**BMH-21 versus untreated human MDA-MB-231 breast cancer cells: whole-cell proteome**

MDA-MB-231 triple-negative breast cancer cells were treated for 18 hours with 1 µM BMH-21 or left untreated. BMH-21 is a planar DNA intercalator that binds GC-rich ribosomal DNA. It inhibits RNA polymerase I transcription and triggers degradation of the polymerase's largest subunit.

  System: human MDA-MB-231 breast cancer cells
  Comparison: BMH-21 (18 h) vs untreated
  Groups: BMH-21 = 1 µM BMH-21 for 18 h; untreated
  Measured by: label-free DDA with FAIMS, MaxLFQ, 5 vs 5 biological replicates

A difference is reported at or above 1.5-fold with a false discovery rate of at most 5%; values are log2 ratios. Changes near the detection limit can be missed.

Of 3992 proteins compared, 19 were higher and 129 lower in “BMH-21” than in “untreated”.

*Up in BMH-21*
  LPXN [+1.2, 5/5 agree]
  RNF10 [+0.9, 3/3 agree]
  KDM2A [+0.8, 5/5 agree]
  SPAG5 [+0.8, 5/5 agree]
  CAPN7 [+0.7, 5/5 agree]
  CCNL2 [+0.7, 3/3 agree]
  MGAT1 [+0.7, 5/5 agree]
  DHX38 [+0.7, 5/5 agree]
  TOP2A [+0.7, 5/5 agree]
  THG1L [+0.7, 5/5 agree]
  TMUB2 [+0.7, 3/3 agree]
  CCNDBP1 [+0.7, 4/4 agree]
  ZNF326 [+0.7, 5/5 agree]
  DPH2 [+0.7, 5/5 agree]
  SPTLC3 [+0.7, 4/4 agree]
  MAP7D3 [+0.6, 5/5 agree]
  CEMIP2 [+0.6, 5/5 agree]
  RBM3 [+0.6, 5/5 agree]
  USP11 [+0.6, 5/5 agree]

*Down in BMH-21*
  RSL1D1 [-3.3, 5/5 agree]
  AGRN [-2.1, 3/3 agree]
  FYCO1 [-1.9, 4/4 agree]
  DDX27 [-1.8, 4/4 agree]
  NIFK [-1.8, 5/5 agree]
  POLR1A [-1.8, 2/2 agree]
  NDRG1 [-1.6, 5/5 agree]
  DDX24 [-1.6, 5/5 agree]
  SLC38A2 [-1.5, 2/2 agree]
  DDX56 [-1.4, 2/2 agree]
  PNO1 [-1.4, 5/5 agree]
  CSPG4 [-1.4, 4/4 agree]
  HMGCS1 [-1.3, 4/4 agree]
  L1CAM [-1.3, 5/5 agree]
  NOL6 [-1.3, 5/5 agree]
  S100A16 [-1.3, 5/5 agree]
  PUM3 [-1.3, 3/3 agree]
  UTP18 [-1.3, 3/3 agree]
  LAMA5 [-1.2, 3/3 agree]
  GNL3 [-1.2, 5/5 agree]
  MYBBP1A [-1.2, 5/5 agree]
  NOP14 [-1.2, 4/4 agree]
  H1-10 [-1.1, 5/5 agree]
  ASNS [-1.1, 5/5 agree]
  BCAR3 [-1.1, 4/4 agree]
  GBP2 [-1.1, 2/2 agree]
  S100A2 [-1.1, 4/4 agree]
  PWP1 [-1.0, 2/2 agree]
  NOP16 [-1.0, 5/5 agree]
  TPP1 [-1.0, 2/2 agree]
  FADS2 [-1.0, 3/3 agree]
  MACROD1 [-1.0, 2/2 agree]
  FASN [-1.0, 5/5 agree]
  H6PD [-1.0, 3/3 agree]
  NOC4L [-1.0, 2/2 agree]
  DDX54 [-1.0, 5/5 agree]
  CST3 [-1.0, 5/5 agree]
  MPHOSPH10 [-1.0, 3/3 agree]
  PDCD4 [-1.0, 5/5 agree]
  MARCKSL1 [-1.0, 5/5 agree]
  NOL7 [-1.0, 2/2 agree]
  S100A6 [-1.0, 2/2 agree]
  LDLR [-1.0, 5/5 agree]
  BYSL [-0.9, 5/5 agree]
  BMS1 [-0.9, 2/2 agree]
  PSPH [-0.9, 5/5 agree]
  TUBB8 [-0.9, 5/5 agree]
  LTV1 [-0.9, 3/3 agree]
  SPOUT1 [-0.9, 2/2 agree]
  DBI [-0.9, 2/2 agree]
  DAG1 [-0.8, 5/5 agree]
  S100A4 [-0.8, 5/5 agree]
  RRP12 [-0.8, 5/5 agree]
  PPAN [-0.8, 5/5 agree]
  SH3BGRL [-0.8, 5/5 agree]
  ACSS2 [-0.8, 5/5 agree]
  PSAP [-0.8, 5/5 agree]
  RPS27L [-0.8, 4/4 agree]
  S100A10 [-0.8, 5/5 agree]
  EVPL [-0.8, 4/4 agree]
  DHCR7 [-0.8, 5/5 agree]
  GSN [-0.8, 5/5 agree]
  PNMA2 [-0.8, 3/3 agree]
  NES [-0.8, 5/5 agree]
  CALM3/CALM2/CALM1 [-0.8, 5/5 agree]
  TMSB10 [-0.8, 4/4 agree]
  DSG2 [-0.8, 5/5 agree]
  FAT1 [-0.8, 5/5 agree]
  ADAM8 [-0.8, 5/5 agree]
  ICAM1 [-0.8, 3/3 agree]
  DNTTIP2 [-0.8, 4/4 agree]
  IDH2 [-0.7, 4/4 agree]
  PDLIM4 [-0.7, 4/4 agree]
  TACSTD2 [-0.7, 5/5 agree]
  GNL2 [-0.7, 2/2 agree]
  PHYHD1 [-0.7, 5/5 agree]
  S100A11 [-0.7, 5/5 agree]
  PCK2 [-0.7, 4/4 agree]
  SRI [-0.7, 5/5 agree]
  JUND [-0.7, 2/2 agree]
  LIMCH1 [-0.7, 5/5 agree]
  IDI1 [-0.7, 5/5 agree]
  NOM1 [-0.7, 5/5 agree]
  FTH1 [-0.7, 3/3 agree]
  MYO18A [-0.7, 5/5 agree]
  MPI [-0.7, 5/5 agree]
  EBNA1BP2 [-0.7, 5/5 agree]
  LGALS3BP [-0.7, 5/5 agree]
  CST4/CST2 [-0.7, 3/3 agree]
  CLIC6 [-0.7, 4/4 agree]
  FDFT1 [-0.7, 3/3 agree]
  MMP14 [-0.7, 5/5 agree]
  SPINT2 [-0.7, 3/3 agree]
  MCAM [-0.7, 5/5 agree]
  MELTF [-0.7, 3/3 agree]
  TNS3 [-0.7, 5/5 agree]
  PPL [-0.7, 5/5 agree]
  IGFBP4 [-0.6, 5/5 agree]
  ARRB1 [-0.6, 3/3 agree]
  WBP2 [-0.6, 5/5 agree]
  SHROOM3 [-0.6, 2/2 agree]
  FLNB [-0.6, 5/5 agree]
  UNG [-0.6, 2/2 agree]
  RPLP2 [-0.6, 5/5 agree]
  CD74 [-0.6, 5/5 agree]
  BRIX1 [-0.6, 5/5 agree]
  MAK16 [-0.6, 5/5 agree]
  ENPP1 [-0.6, 5/5 agree]
  PLXNA1 [-0.6, 5/5 agree]
  ATAD2 [-0.6, 5/5 agree]
  DLG3 [-0.6, 2/2 agree]
  PCYT2 [-0.6, 5/5 agree]
  ME1 [-0.6, 5/5 agree]
  RAB11FIP1 [-0.6, 5/5 agree]
  SETD7 [-0.6, 5/5 agree]
  CDH11 [-0.6, 5/5 agree]
  MYL6 [-0.6, 5/5 agree]
  ATOX1 [-0.6, 4/4 agree]
  LSS [-0.6, 5/5 agree]
  TRIM47 [-0.6, 4/4 agree]
  FADS1 [-0.6, 3/3 agree]
  ERRFI1 [-0.6, 3/3 agree]
  CD9 [-0.6, 5/5 agree]
  CEP250 [-0.6, 4/4 agree]
  S100A13 [-0.6, 5/5 agree]
  TBC1D9B [-0.6, 4/4 agree]
  IDH1 [-0.6, 5/5 agree]
  EML2 [-0.6, 5/5 agree]
  UTP25 [-0.6, 4/4 agree]

The largest RNA polymerase I subunit, POLR1A, falls, as do many nucleolar ribosome assembly factors (RSL1D1, DDX27, DDX24, DDX56, NIFK, PNO1, NOL6, UTP18, NOP14, NOP16). Few proteins rise, and only modestly.